# Protein changes in human RKO colorectal cancer cells after miR-195-5p mimic transfection

RKO colon carcinoma cells, which are microsatellite-unstable with wild-type p53, were transfected with a miR-195-5p mimic or with a control mimic of the nematode microRNA cel-miR-39-3p. Whole-cell proteomes were compared 48 hours later. miR-195-5p is a miR-15 family microRNA that represses mRNAs with a matching seed site and is frequently reduced in colorectal tumours.

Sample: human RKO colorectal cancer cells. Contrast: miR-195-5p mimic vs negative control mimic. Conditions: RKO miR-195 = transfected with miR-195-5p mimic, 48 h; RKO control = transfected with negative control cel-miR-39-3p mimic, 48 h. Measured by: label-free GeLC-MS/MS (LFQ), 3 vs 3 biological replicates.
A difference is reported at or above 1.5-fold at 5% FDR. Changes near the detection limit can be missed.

Of 2639 proteins tested, 11 were higher and 15 lower in “RKO miR-195” than in “RKO control”.

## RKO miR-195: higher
* OXR1 (Oxidation resistance protein 1) [3.2-fold, 2/2 agree]
* UAP1 (UDP-N-acetylhexosamine pyrophosphorylase) [2.1-fold, 3/3 agree]
* CD9 (CD9 antigen) [2-fold, 3/3 agree]
* EIF4A2 (Eukaryotic initiation factor 4A-II) [1.8-fold, 3/3 agree]
* SERPINB1 (Leukocyte elastase inhibitor) [1.8-fold, 3/3 agree]
* CALD1 (Caldesmon) [1.8-fold, 3/3 agree]
* CDK5 (Cyclin-dependent kinase 5) [1.7-fold, 3/3 agree]
* IGF2BP3 (Insulin-like growth factor 2 mRNA-binding protein 3) [1.7-fold, 3/3 agree]
* CAMK2D (Calcium/calmodulin-dependent protein kinase type II subunit delta) [1.6-fold, 3/3 agree]
* REXO4 (RNA exonuclease 4) [1.5-fold, 3/3 agree]
* RCC2 (Protein RCC2) [1.5-fold, 3/3 agree]

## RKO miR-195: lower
* CA2 (Carbonic anhydrase 2) [2.3-fold, 3/3 agree]
* SRPRA (Signal recognition particle receptor subunit alpha) [2.1-fold, 3/3 agree]
* ANKRD17 (Ankyrin repeat domain-containing protein 17) [2.1-fold, 2/2 agree]
* NAPG (Gamma-soluble NSF attachment protein) [1.9-fold, 3/3 agree]
* TYMS (Thymidylate synthase) [1.7-fold, 3/3 agree]
* RRM2 (Ribonucleoside-diphosphate reductase subunit M2) [1.7-fold, 3/3 agree]
* MKI67 (Proliferation marker protein Ki-67) [1.7-fold, 3/3 agree]
* RACGAP1 (Rac GTPase-activating protein 1) [1.7-fold, 3/3 agree]
* PBK (Lymphokine-activated killer T-cell-originated protein kinase) [1.6-fold, 3/3 agree]
* HSPA1B/HSPA1A (Heat shock 70 kDa protein 1B) [1.6-fold, 3/3 agree]
* MOV10 (Helicase MOV-10) [1.6-fold, 3/3 agree]
* ABCF2 (ATP-binding cassette sub-family F member 2) [1.5-fold, 3/3 agree]
* TPM3 (Tropomyosin alpha-3 chain) [1.5-fold, 3/3 agree]
* BTAF1 (TATA-binding protein-associated factor 172) [1.5-fold, 3/3 agree]
* HELLS (Lymphoid-specific helicase) [1.5-fold, 3/3 agree]

Relatively few proteins shift. Carbonic anhydrase 2 shows the largest decrease. Smaller falls in Ki-67, thymidylate synthase, RRM2, RACGAP1 and PBK point to reduced proliferation, and the rise in UDP-N-acetylhexosamine pyrophosphorylase (UAP1) is also seen with the related miR-497-5p mimic in this line.